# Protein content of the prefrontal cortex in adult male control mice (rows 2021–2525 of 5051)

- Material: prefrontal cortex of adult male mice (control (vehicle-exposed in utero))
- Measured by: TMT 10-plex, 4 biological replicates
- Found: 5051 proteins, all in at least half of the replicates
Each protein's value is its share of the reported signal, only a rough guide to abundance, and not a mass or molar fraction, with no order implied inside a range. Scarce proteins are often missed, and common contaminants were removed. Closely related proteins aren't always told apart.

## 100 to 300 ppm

- Abcb7
- Abcf1
- Abcf2
- Acadsb
- Adrm1
- Agfg2
- Agpat4
- Akap10
- Akap12
- Ampd3
- Ank1
- Apc
- Apeh
- Arhgap5
- Armc1
- Arpp19
- Atp5mf
- Atp5mj
- Atp6ap1
- Atp6ap2
- Bpnt1
- Brsk2
- Cad
- Cald1
- Ccdc47
- Cdc5l
- Celf1
- Celf4
- Cert1
- Cetn2
- Chd4
- Chmp2b
- Chmp7
- Cisd2
- Clcn3
- Cnn3
- Cops6
- Csnk1e
- Csnk1g3/Csnk1g1
- Ctps1
- Cyth2
- Ddx6
- Dhrs7
- Dnajc3
- Dock3
- Edc4
- Efr3b
- Eif3d
- Entpd2
- Ergic1
- Eri3
- Erp44
- Esd
- Esyt2
- Etf1
- Ewsr1
- Exoc6b
- Fam234b
- Fbl
- Frrs1l
- Gatm
- Gldc
- Golga4
- Gpr37l1
- Grin2a
- Guk1
- Gyg1
- Hip1
- Hsdl2
- Idi1
- Itpa
- Jam3
- Kcnd2
- Kctd12
- Kpna1
- Ksr1
- Lactb
- Lsm6
- Lzts3
- Mapk8
- Mrpl11
- Mrpl12
- Mtfr1l
- Mycbp2
- Nceh1
- Ndufb11
- Ndufv3
- Nmral1
- Nrbp2
- Pdpk1
- Pdxdc1
- Pex5l
- Pfas
- Plcl1
- Plxnc1
- Ppm1b
- Ppp1r2
- Ptgds
- Ptges2
- Rps14
- Rps23
- Rwdd1
- Sec14l2
- Septin2
- Sez6l2
- Sf3a1
- Snrnp40
- Snx4
- Spart
- Ssbp1
- Stk24
- Strip1
- Stx12
- Stxbp5
- Suox
- Susd2
- Syngr1
- Tkfc
- Tm9sf3
- Tmem63b
- Tomm20
- Tra2b
- Trappc11
- Trappc14
- Trappc4
- Trpv2
- Tsnax
- Uba5
- Ube2v1
- Ubfd1
- Wbp11
- Znf638

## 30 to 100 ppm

- Aamdc
- Abhd10
- Abhd12
- Abi2
- Acads
- Acbd3
- Acsl3
- Acyp2
- Adcy5
- Akr1e2
- Aldh1a1
- Amt
- Apba1
- Aplp2
- Apoa2
- Aprt
- Arfgap2
- Arfgef1
- Arglu1
- Arhgef9
- Arl3
- Armc10
- Arpin
- Arpp21
- Arsb
- Asah1
- Asap2
- Asl
- Atat1
- Atg3
- Atp13a1
- Atp1b3
- Atp2c1
- Atp5mg
- Atp5mk
- Atrx
- B3gat3
- Bcam
- Bcat1
- Bcr
- Bcs1l
- Bles03
- Bltp1
- Blvrb
- Bphl
- Brinp1
- Brox
- Btbd17
- C2cd4c
- Cacnb1
- Cacnb3
- Cadm4
- Cav1
- Cavin1
- Cbs
- Cbx5
- Cc2d1a
- Ccdc124
- Ccdc127
- Ccdc22
- Ccdc25
- Ccdc6
- Ccdc93
- Cck
- Cd9
- Cdh10
- Cfap418
- Cfdp1
- Chchd2
- Chp1
- Chrm1
- Ciapin1
- Clptm1
- Clstn3
- Cmbl
- Cnpy2
- Cntn4
- Comt
- Cplx3
- Cpm
- Cpsf6
- Cpt2
- Cr1l
- Cracd
- Crip1
- Crot
- Cryz
- Cryzl1
- Csk
- Cspg5
- Cst3
- Cstb
- Ctnnbl1
- Cul4a
- Cxadr
- Cyria
- Czib
- Dcun1d1
- Ddah2
- Decr1
- Denr
- Dgki
- Diaph2
- Dmxl1
- Dnaja3
- Dnajb11
- Dnajb2
- Doc2a
- Dock9
- Dpm1
- Dtna
- Dtymk
- Dusp3
- Dynll1
- Edf1
- Ehd1
- Eif3f
- Eif3g
- Eif4a2
- Eif4e
- Elavl1
- Epha7
- Ephb2
- Eps8
- Faah
- Fam171b
- Ferry3
- Fgf12/Fgf14
- Fhip1b
- Fkbp15
- Flii
- Fmnl2
- Fundc2
- Fxr1
- Gabra3
- Gdpd1
- Gfus
- Ggt7
- Gmpr2
- Gnal
- Golga3
- Golgb1
- Gopc
- Gprin3
- Gpsm1
- Gpx1
- Gramd1b
- Grip1
- Grm7
- Gstm7/Gstm2
- H1-2
- H1-5
- Hcn1
- Hdac2
- Hdac5
- Hecw2
- Herc1
- Herc4
- Hid1
- Hmgn2
- Hnrnpf
- Homer2
- Hsd17b10
- Hsdl1
- Ica1
- Ik
- Ildr2
- Inpp5j
- Insr
- Ipo4
- Iqsec3
- Itgb1
- Jpt1
- Jup
- Katnal1
- Kazn
- Kcnb1
- Kcnj10
- Kidins220
- Lgalsl
- Lgi3
- Lhpp
- Limd2
- Lnpk
- Lrrc4b
- Lrsam1
- Lzic
- Magi1
- Map9
- Mbd3
- Mboat7
- Mccc2
- Mctp1
- Mcts1
- Mesd
- Mia2
- Mien1
- Mlf2
- Mmab
- Mon2
- Mpc2
- Mras
- Mrpl21
- Mrpl37
- Mrps34
- Mrrf
- Mta1
- Mta2
- Mtnd5
- Myadm
- Myl12b
- Naa25
- Naa50
- Naca
- Nadk2
- Nap1l4
- Naxd
- Ncoa1
- Ndufa3
- Ndufaf4
- Ndufs5
- Necab2
- Nedd4
- Nell2
- Nlgn2
- Nrxn2
- Nsmf
- Nt5c3a
- Nudt11/Nudt10
- Nudt9
- Osbpl10
- Pafah1b2
- Pakap
- Pam16
- Pck2
- Pcp4l1
- Pcyox1l
- Pde10a
- Pdlim5
- Pgrmc2
- Phpt1
- Pik3c3
- Plbd2
- Pmm1
- Pnpla8
- Ppm1e
- Ppm1g
- Ppm1h
- Ppp1cb
- Ppp6r2
- Ppt1
- Praf2
- Prkra
- Prmt5
- Prmt8
- Prpf6
- Prrt3
- Psma2
- Psme1
- Ptbp1
- Pten
- Ptgr2
- Pum2
- Rab11fip2
- Rab15
- Rab39b
- Rab4a
- Rab8a
- Ralgapb
- Rb1cc1
- Rbfox3/Rbfox1/Rbfox2
- Rbmxl1
- Rdh11
- Rdh14
- Rgs14
- Rgs17
- Rgs20
- Rhog
- Rhot1
- Rmdn3
- RO60
- Robo2
- Rpl36
- Rps17
- S100a6
- Scp2
- Scyl2
- Sdk2
- Sema7a
- Serpinb1a
- Setd7
- Sf1
- Sh2d5
- Sh3glb1
- Shc3
- Shisa9
- Slc2a1
- Slc30a1
- Slc30a3
- Slc39a7
- Slc44a2
- Slc9a1
- Slc9a7
- Slirp
- Sltm
- Smarca2
- Snrpa
- Snrpf
- Snrpn/Snrpb
- Snx30
- Spock2
- Ssr1
- Stim1
- Stk32c
- Stk38l
- Stmn2
- Stoml2
- Strn4
- Stt3b
- Stx6
- Sumo2
- Supt16h
- Supv3l1
- Syncrip
- Synrg
- Syt3
- Tax1bp1
- Tbcd
- Tdrkh
- Tenm2
- Tgoln1/Tgoln2
- Tial1
- Timm29
- Tm9sf2
- Tmed4
- Tmed7
- Tmem109
- Tmem11
- Tmem132b
- Tmem245
- Tmem65
- Tmem94
- Tmx1
- Tnpo3
- Tp53bp1
- Tprg1l
- Trappc13
- Trnt1
- Tsc2
- Ttbk1
- Ttc19
- Ttr
- Uap1l1
- Ube2d2
- Ube2i
- Ubqln1
- Ubr3
- Ubxn1
- Uchl3/Uchl4
- Uckl1
- Ufd1
- Usp10
- Vac14
- Vamp7
- Vps13d
- Vps51
- Vti1a
- Wasf3
- Wnk1
- Xpo5
- Yjefn3
- Zmat2
- Zzef1